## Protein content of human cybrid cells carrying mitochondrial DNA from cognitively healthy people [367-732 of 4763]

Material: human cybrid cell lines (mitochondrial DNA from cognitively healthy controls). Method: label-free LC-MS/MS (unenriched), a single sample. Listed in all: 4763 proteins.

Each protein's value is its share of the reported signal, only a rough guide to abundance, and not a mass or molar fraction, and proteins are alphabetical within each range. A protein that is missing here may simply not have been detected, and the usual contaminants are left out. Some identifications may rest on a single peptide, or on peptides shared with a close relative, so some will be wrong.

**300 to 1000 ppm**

| gene | protein name |
| --- | --- |
| A0A590UK80 | RRM domain-containing protein |
| AARS1 | Alanine--tRNA ligase |
| ACAA2 | 3-ketoacyl-CoA thiolase, mitochondrial |
| ACAT1 | Acetyl-CoA acetyltransferase, mitochondrial |
| ACAT2 | Acetyl-CoA acetyltransferase, cytosolic |
| ACIN1 | Apoptotic chromatin condensation inducer 1 |
| ACP1 | Low molecular weight phosphotyrosine protein phosphatase |
| ACTR3 | Actin-related protein 3 |
| ADAR | Double-stranded RNA-specific adenosine deaminase |
| ADH5 | Alcohol dehydrogenase class-3 |
| AIMP1 | Aminoacyl tRNA synthase complex-interacting multifunctional protein 1 |
| AK2 | Adenylate kinase 2, mitochondrial |
| ALCAM | CD166 antigen |
| ALDH18A1 | Delta-1-pyrroline-5-carboxylate synthase |
| ALDH2 | Aldehyde dehydrogenase, mitochondrial |
| ANXA6 | Annexin |
| APRT | Adenine phosphoribosyltransferase |
| ARHGDIA | Rho GDP-dissociation inhibitor 1 |
| ARPC2 | Actin-related protein 2/3 complex subunit 2 |
| ARPC5 | Actin-related protein 2/3 complex subunit 5 |
| ATP1A1 | Sodium/potassium-transporting ATPase subunit alpha-1 |
| ATP5F1C | ATP synthase F(1) complex subunit gamma, mitochondrial |
| B4DLN1 | cDNA FLJ60124, highly similar to Mitochondrial dicarboxylate carrier |
| BCLAF1 | Bcl-2-associated transcription factor 1 |
| BLVRA | Biliverdin reductase A |
| BOLA2B | BolA family member 2B |
| BUB3 | Mitotic checkpoint protein BUB3 |
| C1QBP | Complement component 1 Q subcomponent-binding protein, mitochondrial |
| CAPRIN1 | Caprin-1 |
| CASP8AP2 | CASP8-associated protein 2 |
| CCAR2 | Cell cycle and apoptosis regulator protein 2 |
| CDC37 | Hsp90 co-chaperone Cdc37 |
| CHD4 | DNA helicase |
| CHMP1A | Charged multivesicular body protein 1A |
| CKAP4 | Cytoskeleton-associated protein 4 |
| COX6B1 | Cytochrome c oxidase subunit 6B1 |
| CTNNA1 | Catenin alpha-1 |
| CZIB | CXXC motif containing zinc binding protein |
| DDAH1 | N(G),N(G)-dimethylarginine dimethylaminohydrolase 1 |
| DDX17 | RNA helicase |
| DEK | DEK proto-oncogene |
| DHX15 | ATP-dependent RNA helicase DHX15 |
| DLD | Dihydrolipoyl dehydrogenase, mitochondrial |
| DYNLL2 | Dynein light chain 2, cytoplasmic |
| E5RI56 | S-phase kinase-associated protein 1 |
| EFTUD2 | 116 kDa U5 small nuclear ribonucleoprotein component |
| EIF4A3 | Eukaryotic initiation factor 4A-III |
| EIF4H | Eukaryotic translation initiation factor 4H |
| EIF5 | Eukaryotic translation initiation factor 5 |
| ELOB | Elongin-B |
| EML4 | Echinoderm microtubule-associated protein-like 4 |
| ENAH | Protein enabled homolog |
| ERP29 | Endoplasmic reticulum resident protein 29 |
| EZR | Ezrin |
| F5H423 | ADP-ribosylation factor 3 |
| FARSB | Phenylalanine--tRNA ligase beta subunit |
| FBL | rRNA 2'-O-methyltransferase fibrillarin |
| FH | Fumarate hydratase, mitochondrial |
| FKBP3 | Peptidyl-prolyl cis-trans isomerase FKBP3 |
| FUBP3 | Far upstream element-binding protein 3 |
| G3BP1 | Ras GTPase-activating protein-binding protein 1 |
| GNB1 | Guanine nucleotide-binding protein G(I)/G(S)/G(T) subunit beta-1 |
| GSPT1 | Eukaryotic peptide chain release factor GTP-binding subunit ERF3A |
| HCFC1 | Host cell factor C1 |
| HK1 | Hexokinase-1 |
| HMGA1 | High mobility group protein HMG-I/HMG-Y |
| HNRNPAB | Heterogeneous nuclear ribonucleoprotein A/B |
| HNRNPF | Heterogeneous nuclear ribonucleoprotein F |
| HNRNPH3 | Heterogeneous nuclear ribonucleoprotein H3 |
| HNRNPR | Heterogeneous nuclear ribonucleoprotein R |
| HP1BP3 | Heterochromatin protein 1-binding protein 3 |
| IARS1 | Isoleucine--tRNA ligase, cytoplasmic |
| IARS2 | Isoleucine--tRNA ligase, mitochondrial |
| ILF2 | Interleukin enhancer-binding factor 2 |
| IMMT | MICOS complex subunit MIC60 |
| IQGAP1 | Ras GTPase-activating-like protein IQGAP1 |
| KIF21A | Kinesin-like protein KIF21A |
| KLC1 | Kinesin light chain |
| LMNB2 | Lamin-B2 |
| LONP1 | Lon protease homolog, mitochondrial |
| LSM4 | U6 snRNA-associated Sm-like protein LSm4 |
| LSM8 | U6 snRNA-associated Sm-like protein LSm8 |
| LYPLA2 | Acyl-protein thioesterase 2 |
| MACROH2A2 | Core histone macro-H2A.2 |
| MAPRE1 | Microtubule-associated protein RP/EB family member 1 |
| MCM2 | DNA replication licensing factor MCM2 |
| MCM5 | DNA replication licensing factor MCM5 |
| MCM6 | DNA replication licensing factor MCM6 |
| MCM7 | DNA replication licensing factor MCM7 |
| MT-CO2 | Cytochrome c oxidase subunit 2 |
| MTHFD1 | C-1-tetrahydrofolate synthase, cytoplasmic |
| MYBBP1A | Myb-binding protein 1A |
| NACA | Nascent polypeptide-associated complex subunit alpha, muscle-specific form |
| NAP1L4 | Nucleosome assembly protein 1-like 4 |
| OTUB1 | ubiquitinyl hydrolase 1 |
| PAFAH1B3 | Platelet-activating factor acetylhydrolase IB subunit alpha1 |
| PCBP2 | Poly(rC)-binding protein 2 |
| PFKM | ATP-dependent 6-phosphofructokinase |
| PLEC | Plectin |
| PPID | Peptidyl-prolyl cis-trans isomerase D |
| PPM1G | Protein phosphatase 1G |
| PRDX3 | Thioredoxin-dependent peroxide reductase, mitochondrial |
| PRPF19 | Pre-mRNA-processing factor 19 |
| PRPF6 | Pre-mRNA-processing factor 6 |
| PRPSAP2 | Phosphoribosyl pyrophosphate synthase-associated protein 2 |
| PSAT1 | Phosphoserine aminotransferase |
| PSMA1 | Proteasome subunit alpha type-1 |
| PSMC4 | 26S proteasome regulatory subunit 6B |
| PSMD11 | 26S proteasome non-ATPase regulatory subunit 11 |
| PSMD13 | 26S proteasome non-ATPase regulatory subunit 13 |
| PSMD2 | 26S proteasome non-ATPase regulatory subunit 2 |
| PSME3 | Proteasome activator complex subunit 3 |
| PUF60 | Poly(U)-binding-splicing factor PUF60 |
| QPRT | Nicotinate-nucleotide pyrophosphorylase [carboxylating] |
| RAB11B | Ras-related protein Rab-11B |
| RAB1B | Ras-related protein Rab-1B |
| RABEP1 | Rab GTPase-binding effector protein 1 |
| RAC3 | Ras-related C3 botulinum toxin substrate 3 |
| RACK1 | Small ribosomal subunit protein RACK1 |
| RPL13A | 60S ribosomal protein L13a |
| RPL18 | Ribosomal protein L18 |
| RPL18A | Large ribosomal subunit protein eL20 |
| RPL21 | Large ribosomal subunit protein eL21 |
| RPL28 | 60S ribosomal protein L28 |
| RPL30 | Large ribosomal subunit protein eL30 |
| RPL34 | Large ribosomal subunit protein eL34 |
| RPL36A | Ribosomal protein L36a |
| RPL9 | Large ribosomal subunit protein uL6 |
| RPS23 | Small ribosomal subunit protein uS12 |
| RPS26 | Small ribosomal subunit protein eS26 |
| RPS27 | Small ribosomal subunit protein eS27 |
| RPS28 | Small ribosomal subunit protein eS28 |
| RPS8 | Small ribosomal subunit protein eS8 |
| RSL1D1 | Ribosomal L1 domain-containing protein 1 |
| RTCB | RNA-splicing ligase RtcB homolog |
| SAFB | Scaffold attachment factor B1 |
| SCP2 | Sterol carrier protein 2 |
| SEPTIN6 | Septin-6 |
| SERPINH1 | Serpin H1 |
| SF3A3 | Splicing factor 3A subunit 3 |
| SF3B3 | Splicing factor 3B subunit 3 |
| SGTA | Small glutamine rich tetratricopeptide repeat co-chaperone alpha |
| SH3GL1 | Endophilin-A2 |
| SLC25A3 | Solute carrier family 25 member 3 |
| SNRNP70 | U1 small nuclear ribonucleoprotein 70 kDa |
| SNRPA1 | U2 small nuclear ribonucleoprotein A' |
| SNRPE | Small nuclear ribonucleoprotein E |
| SNU13 | Ribonucloprotein |
| SRP14 | Signal recognition particle 14 kDa protein |
| SRP68 | Signal recognition particle subunit SRP68 |
| SRRT | Serrate RNA effector molecule homolog |
| SRSF9 | Serine/arginine-rich splicing factor 9 |
| SSRP1 | FACT complex subunit SSRP1 |
| STRAP | Serine-threonine kinase receptor-associated protein |
| SUB1 | Activated RNA polymerase II transcriptional coactivator p15 |
| TAF15 | TATA-binding protein-associated factor 2N |
| TALDO1 | Transaldolase |
| TFRC | Transferrin receptor protein 1 |
| TMED10 | Transmembrane emp24 domain-containing protein 10 |
| TMSB10 | Thymosin beta-10 |
| TOMM70 | Mitochondrial import receptor subunit TOM70 |
| TOP1 | DNA topoisomerase 1 |
| TOP2B | DNA topoisomerase 2-beta |
| TPT1 | Tumor protein, translationally-controlled 1 |
| TUBA1A | Tubulin alpha-1A chain |
| TUBB2B | Tubulin beta-2B chain |
| TXNDC5 | Thioredoxin domain-containing protein 5 |
| U2AF1 | Splicing factor U2AF 35 kDa subunit |
| USP5 | Ubiquitin carboxyl-terminal hydrolase 5 |
| VARS1 | Valine--tRNA ligase |
| VAT1 | Synaptic vesicle membrane protein VAT-1 homolog |
| XPO1 | Exportin-1 |

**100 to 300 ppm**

| gene | description |
| --- | --- |
| ACOT7 | Cytosolic acyl coenzyme A thioester hydrolase |
| ACTR1A | Alpha-centractin |
| AHNAK | Neuroblast differentiation-associated protein AHNAK |
| AHSA1 | Activator of 90 kDa heat shock protein ATPase homolog 1 |
| AIMP2 | Aminoacyl tRNA synthase complex-interacting multifunctional protein 2 |
| ALDH7A1 | aldehyde dehydrogenase (NAD(+)) |
| ANP32E | Acidic leucine-rich nuclear phosphoprotein 32 family member E |
| APEH | Acylamino-acid-releasing enzyme |
| APEX1 | DNA repair nuclease/redox regulator APEX1 |
| API5 | Apoptosis inhibitor 5 |
| ARCN1 | Coatomer subunit delta |
| ARPC4-TTLL3 | Actin-related protein 2/3 complex subunit 4 |
| ATAD3A | ATPase family AAA domain-containing protein 3A |
| ATP5PD | ATP synthase peripheral stalk subunit d, mitochondrial |
| ATP5PO | ATP synthase peripheral stalk subunit OSCP, mitochondrial |
| ATP6V1A | V-type proton ATPase catalytic subunit A |
| ATP6V1B2 | V-type proton ATPase subunit B, brain isoform |
| ATXN2L | Ataxin-2-like protein |
| BAZ1B | Tyrosine-protein kinase BAZ1B |
| BSG | Basigin |
| CAPNS1 | Calpain small subunit 1 |
| CAPZB | F-actin-capping protein subunit beta |
| CARHSP1 | Calcium-regulated heat-stable protein 1 |
| CBR1 | Carbonyl reductase [NADPH] 1 |
| CBS | Cystathionine beta-synthase |
| CBX1 | Chromobox protein homolog 1 |
| CBX3 | Chromobox protein homolog 3 |
| CBX5 | Chromobox protein homolog 5 |
| CCAR1 | Cell division cycle and apoptosis regulator protein 1 |
| CDC42 | Cell division control protein 42 homolog |
| CDK6 | Cyclin-dependent kinase 6 |
| CHCHD3 | Coiled-coil-helix-coiled-coil-helix domain containing 3 |
| CIAPIN1 | Anamorsin |
| CKAP5 | Cytoskeleton-associated protein 5 |
| CLIC1 | Chloride intracellular channel protein 1 |
| COPA | Coatomer subunit alpha |
| COPB2 | Coatomer subunit beta' |
| CORO1C | Coronin-1C |
| CPNE3 | Copine-3 |
| CRABP1 | Cellular retinoic acid-binding protein 1 |
| CRMP1 | Dihydropyrimidinase-related protein 1 |
| CRTAP | Cartilage-associated protein |
| CTSB | Cathepsin B |
| DBI | Diazepam binding inhibitor, acyl-CoA binding protein |
| DDAH2 | Putative hydrolase DDAH2 |
| DDT | D-dopachrome decarboxylase |
| DDX1 | ATP-dependent RNA helicase DDX1 |
| DDX46 | RNA helicase |
| DNAJA1 | DnaJ homolog subfamily A member 1 |
| DNAJC8 | DnaJ homolog subfamily C member 8 |
| DNAJC9 | DnaJ homolog subfamily C member 9 |
| DNM1L | Dynamin-1-like protein |
| DPP9 | Dipeptidyl peptidase 9 |
| DTYMK | Thymidylate kinase |
| DYNC1I2 | Cytoplasmic dynein 1 intermediate chain 2 |
| ECH1 | Delta(3,5)-Delta(2,4)-dienoyl-CoA isomerase, mitochondrial |
| EDF1 | Endothelial differentiation-related factor 1 |
| EIF2S1 | Eukaryotic translation initiation factor 2 subunit 1 |
| EIF3B | Eukaryotic translation initiation factor 3 subunit B |
| EIF3D | Eukaryotic translation initiation factor 3 subunit D |
| EIF3I | Eukaryotic translation initiation factor 3 subunit I |
| EIF5B | Eukaryotic translation initiation factor 5B |
| ELAVL1 | ELAV-like protein 1 |
| ELAVL3 | ELAV-like protein 3 |
| ELOC | Elongin-C |
| EWSR1 | RNA-binding protein EWS |
| FERMT2 | Fermitin family homolog 2 |
| FHL1 | Four and a half LIM domains 1 |
| FLNB | Filamin-B |
| GATD3B | Putative glutamine amidotransferase-like class 1 domain-containing protein 3B, mitochondrial |
| GET3 | ATPase GET3 |
| GLOD4 | Glyoxalase domain-containing protein 4 |
| GLUD1 | Glutamate dehydrogenase 1, mitochondrial |
| GMFB | Glia maturation factor beta |
| GNAS | GNAS complex locus |
| GNL1 | Guanine nucleotide-binding protein-like 1 |
| GOT1 | Aspartate aminotransferase, cytoplasmic |
| HDAC2 | Histone deacetylase 2 |
| HNRNPA0 | Heterogeneous nuclear ribonucleoprotein A0 |
| HNRNPUL1 | Heterogeneous nuclear ribonucleoprotein U-like protein 1 |
| HPCAL1 | Hippocalcin-like protein 1 |
| HPRT1 | Hypoxanthine-guanine phosphoribosyltransferase |
| HSD17B4 | Peroxisomal multifunctional enzyme type 2 |
| IDH3A | Isocitrate dehydrogenase [NAD] subunit alpha, mitochondrial |
| IPO7 | Importin-7 |
| IPO9 | Importin-9 |
| ITGB1 | Integrin beta |
| JPT1 | Jupiter microtubule associated homolog 1 |
| KARS1 | Lysine--tRNA ligase |
| KPNA2 | Importin subunit alpha |
| LAMP1 | Lysosome-associated membrane glycoprotein 1 |
| LETM1 | Mitochondrial proton/calcium exchanger protein |
| LIMA1 | LIM domain and actin-binding protein 1 |
| LMAN2 | Vesicular integral-membrane protein VIP36 |
| LSM7 | U6 snRNA-associated Sm-like protein LSm7 |
| LTA4H | Leukotriene A-4 hydrolase |
| MAP2 | Microtubule-associated protein |
| MAT2A | S-adenosylmethionine synthase isoform type-2 |
| ME2 | NAD-dependent malic enzyme, mitochondrial |
| MSH6 | DNA mismatch repair protein |
| MTDH | Protein LYRIC |
| MYEF2 | Myelin expression factor 2 |
| MYO1B | Unconventional myosin-Ib |
| NAP1L1 | Nucleosome assembly protein 1-like 1 |
| NARS1 | Asparagine--tRNA ligase, cytoplasmic |
| NCAM1 | Neural cell adhesion molecule 1 |
| NDUFV1 | NADH dehydrogenase [ubiquinone] flavoprotein 1, mitochondrial |
| NENF | Neudesin |
| NIPSNAP1 | Protein NipSnap homolog 1 |
| NNT | NAD(P) transhydrogenase, mitochondrial |
| NOLC1 | Nucleolar and coiled-body phosphoprotein 1 |
| NOP2 | 28S rRNA (cytosine(4447)-C(5))-methyltransferase |
| NSF | Vesicle-fusing ATPase |
| NUCB1 | Nucleobindin-1 |
| NUCKS1 | Nuclear ubiquitous casein and cyclin-dependent kinase substrate 1 |
| NUDT21 | Cleavage and polyadenylation specificity factor subunit 5 |
| NUDT5 | Nudix hydrolase 5 |
| OCIAD1 | OCIA domain-containing protein 1 |
| OLA1 | Obg-like ATPase 1 |
| OXSR1 | Serine/threonine-protein kinase OSR1 |
| PAFAH1B2 | Platelet-activating factor acetylhydrolase IB subunit alpha2 |
| PAK2 | Serine/threonine-protein kinase PAK 2 |
| PCNP | PEST proteolytic signal-containing nuclear protein |
| PDCD5 | Programmed cell death protein 5 |
| PEPD | Peptidase D |
| PFAS | Phosphoribosylformylglycinamidine synthase |
| PFDN5 | Prefoldin subunit 5 |
| PGM1 | Phosphoglucomutase 1 |
| PGRMC1 | Membrane-associated progesterone receptor component 1 |
| PHOX2A | Paired mesoderm homeobox protein 2A |
| PIN1 | Peptidyl-prolyl cis-trans isomerase NIMA-interacting 1 |
| PRMT1 | Protein arginine N-methyltransferase 1 |
| PRRC2C | Protein PRRC2C |
| PSMA4 | Proteasome subunit alpha type-4 |
| PSMA7 | Proteasome subunit alpha type-7 |
| PSMC1 | 26S proteasome regulatory subunit 4 |
| PSMC2 | 26S proteasome regulatory subunit 7 |
| PSMC3 | 26S proteasome regulatory subunit 6A |
| PSMD1 | 26S proteasome non-ATPase regulatory subunit 1 |
| PSMD4 | 26S proteasome non-ATPase regulatory subunit 4 |
| PSMD6 | 26S proteasome non-ATPase regulatory subunit 6 |
| PSME1 | Proteasome activator complex subunit 1 |
| PSPH | Phosphoserine phosphatase |
| QARS1 | Glutamine--tRNA ligase |
| RAB14 | Ras-related protein Rab-14 |
| RANGAP1 | Ran GTPase-activating protein 1 |
| RBM14 | RNA-binding protein 14 |
| RNH1 | Ribonuclease inhibitor |
| RPL22 | Large ribosomal subunit protein eL22 |
| RPL38 | Large ribosomal subunit protein eL38 |
| RPS15A | Small ribosomal subunit protein uS8 |
| RTRAF | RNA transcription, translation and transport factor protein |
| SART1 | U4/U6.U5 tri-snRNP-associated protein 1 |
| SCCPDH | Saccharopine dehydrogenase-like oxidoreductase |
| SCRN1 | Secernin-1 |
| SEC31A | SEC31 homolog A, COPII coat complex component |
| SEPTIN2 | Septin-2 |
| SH3BGRL3 | SH3 domain-binding glutamic acid-rich-like protein 3 |
| SLC25A27 | Mitochondrial uncoupling protein 4 |
| SMARCA4 | SMARCA4 isoform 2 |
| SMARCC1 | SWI/SNF complex subunit SMARCC1 |
| SMC1A | Structural maintenance of chromosomes protein 1A |
| SMC3 | Structural maintenance of chromosomes protein 3 |
| SNW1 | SNW domain-containing protein 1 |
| SORD | Sorbitol dehydrogenase |
| STAU1 | Double-stranded RNA-binding protein Staufen homolog 1 |
| SUMO3 | Small ubiquitin like modifier 3 |
| SYAP1 | Synapse-associated protein 1 |
| SYNPO2 | Synaptopodin 2 |
| TAGLN3 | Transgelin-3 |
| TARS1 | Threonine--tRNA ligase 1, cytoplasmic |
| TCERG1 | Transcription elongation regulator 1 |
| TES | Testin |
| TFAM | Transcription factor A, mitochondrial |
| TOP2A | DNA topoisomerase 2-alpha |
| TP53BP1 | TP53-binding protein 1 |
| TRAP1 | Heat shock protein 75 kDa, mitochondrial |
| TTC21A | Tetratricopeptide repeat protein 21A |
| TUBB4B | Tubulin beta-4B chain |
| TXLNA | Alpha-taxilin |
| U2AF2 | Splicing factor U2AF 65 kDa subunit |
| UBA2 | SUMO-activating enzyme subunit 2 |
| UBE2L3 | Ubiquitin-conjugating enzyme E2 L3 |
| UBE2M | NEDD8-conjugating enzyme Ubc12 |
| UBL5 | Ubiquitin-like protein 5 |
| UBQLN4 | Ubiquilin-4 |
| UBXN1 | UBX domain-containing protein 1 |
| UQCRC2 | Cytochrome b-c1 complex subunit 2, mitochondrial |
| VBP1 | Prefoldin subunit 3 |
| VPS35 | Vacuolar protein sorting-associated protein 35 |
| WDR1 | WD repeat domain 1 |
| YKT6 | Synaptobrevin homolog YKT6 |
| YWHAB | 14-3-3 protein beta/alpha |
| ZRANB2 | Zinc finger Ran-binding domain-containing protein 2 |